Proteins co-immunoprecipitating with nuclear hormone-sensitive lipase in human adipose-lineage cells

Hormone-sensitive lipase (HSL, gene LIPE) is best known as the cytoplasmic enzyme that breaks down stored triacylglycerol in fat cells when catecholamines activate protein kinase A. It also enters the nucleus. Here, nuclear extracts from cultured human adipose-lineage cells (preadipocyte origin) were immunoprecipitated with an anti-HSL antibody or a non-specific IgG, and the captured proteins were compared to find partners of nuclear HSL.

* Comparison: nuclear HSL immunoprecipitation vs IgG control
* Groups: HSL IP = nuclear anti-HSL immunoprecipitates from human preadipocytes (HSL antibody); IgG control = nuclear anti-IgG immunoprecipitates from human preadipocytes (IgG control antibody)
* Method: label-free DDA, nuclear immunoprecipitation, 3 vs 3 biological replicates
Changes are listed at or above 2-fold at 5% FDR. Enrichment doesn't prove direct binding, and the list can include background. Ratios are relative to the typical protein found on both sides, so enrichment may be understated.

Of 1122 proteins compared, 57 were enriched.

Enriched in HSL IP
gene	protein	fold	replicates_agreeing
PSPC1	Paraspeckle component 1	3600x	3/3
CPSF6	Cleavage and polyadenylation specificity factor subunit 6	3200x	3/3
NUDT21	Cleavage and polyadenylation specificity factor subunit 5	680x	3/3
WDR33	pre-mRNA 3' end processing protein WDR33	200x	3/3
NONO	Non-POU domain-containing octamer-binding protein	150x	3/3
UPF1	Regulator of nonsense transcripts 1	130x	3/3
YLPM1	YLP motif-containing protein 1	94x	3/3
CPSF1	Cleavage and polyadenylation specificity factor subunit 1	63x	3/3
EPB41L2	Band 4.1-like protein 2	55x	3/3
NUMA1	Nuclear mitotic apparatus protein 1	38x	3/3
FIP1L1	Pre-mRNA 3'-end-processing factor FIP1	36x	3/3
SFPQ	Splicing factor, proline- and glutamine-rich	28x	3/3
EPB41L3	Band 4.1-like protein 3	22x	3/3
CCT6A	T-complex protein 1 subunit zeta	21x	3/3
ERH	Enhancer of rudimentary homolog	18x	3/3
THRAP3	Thyroid hormone receptor-associated protein 3	14x	3/3
HNRNPA0	Heterogeneous nuclear ribonucleoprotein A0	12x	3/3
LIPE	Hormone-sensitive lipase	12x	3/3
RRBP1	Ribosome-binding protein 1	11x	3/3
STAU1	Double-stranded RNA-binding protein Staufen homolog 1	11x	3/3
HNRNPAB	Heterogeneous nuclear ribonucleoprotein A/B	9.1x	3/3
HNRNPUL2	Heterogeneous nuclear ribonucleoprotein U-like protein 2	8.4x	3/3
SF3B2	Splicing factor 3B subunit 2	8.1x	3/3
TAF15	TATA-binding protein-associated factor 2N	7.2x	3/3
DDX21	Nucleolar RNA helicase 2	6x	3/3
YBX3	Y-box-binding protein 3	5.9x	3/3
RBM25	RNA-binding protein 25	4.5x	3/3

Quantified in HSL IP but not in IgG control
symbol	protein	replicates_detected
MRPL4	Large ribosomal subunit protein uL4m	3/3
LUC7L2	Putative RNA-binding protein Luc7-like 2	3/3
MRPL41	Large ribosomal subunit protein mL41	3/3
MRPL43	Large ribosomal subunit protein mL43	3/3
MRPS31	Small ribosomal subunit protein mS31	3/3
SRSF5	Serine/arginine-rich splicing factor 5	3/3
MRPS16	Small ribosomal subunit protein bS16m	3/3
TFAM	Transcription factor A, mitochondrial	3/3
MRPL32	Large ribosomal subunit protein bL32m	3/3
TMEM160	Transmembrane protein 160	3/3
TRAP1	Heat shock protein 75 kDa, mitochondrial	3/3
TBL1XR1/TBL1Y/TBL1X	F-box-like/WD repeat-containing protein TBL1XR1	3/3
MRPL34	Large ribosomal subunit protein bL34m	3/3
MRPL44	Large ribosomal subunit protein mL44	3/3
SLIT3	Slit homolog 3 protein	3/3
ZNF446	Zinc finger protein 446	3/3
TRA2A	Transformer-2 protein homolog alpha	3/3
MRPL3	Large ribosomal subunit protein uL3m	3/3
MRPL30	Large ribosomal subunit protein uL30m	3/3
MRPL9	Large ribosomal subunit protein bL9m	3/3
MRPL50	Large ribosomal subunit protein mL50	3/3
ERGIC1	Endoplasmic reticulum-Golgi intermediate compartment protein 1	3/3
MRPS18B	Small ribosomal subunit protein mS40	3/3
MRPL1	Large ribosomal subunit protein uL1m	3/3
CMAS	N-acylneuraminate cytidylyltransferase	3/3
MRPS9	Small ribosomal subunit protein uS9m	3/3
PRMT1/PRMT8	Protein arginine N-methyltransferase 1	3/3
SCAF4	SR-related and CTD-associated factor 4	3/3
ARGLU1	Arginine and glutamate-rich protein 1	3/3
POLR2B	DNA-directed RNA polymerase II subunit RPB2	3/3

HSL itself is strongly enriched over the IgG control. The most enriched partners are paraspeckle and mRNA 3'-end processing proteins: PSPC1, NONO and SFPQ, and the cleavage factor Im subunits CPSF6 and NUDT21 along with CPSF1, WDR33 and FIP1L1. Several mitochondrial ribosomal proteins and TFAM were detected only with the HSL antibody, which may reflect mitochondrial carry-over in the nuclear extract rather than nuclear partners.